**Os06g0584200 protein (Os06g0584200) in Oryza sativa**

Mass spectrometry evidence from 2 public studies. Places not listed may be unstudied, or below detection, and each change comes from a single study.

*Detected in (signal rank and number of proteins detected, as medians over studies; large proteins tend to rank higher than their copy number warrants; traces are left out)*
shoot (Oryza sativa with Rhizoctonia solani) — no. 2200 of 4300 (1 study)
shoot — no. 2200 of 4300 (1 study)
leaf — no. 3300 of 6200 (1 study)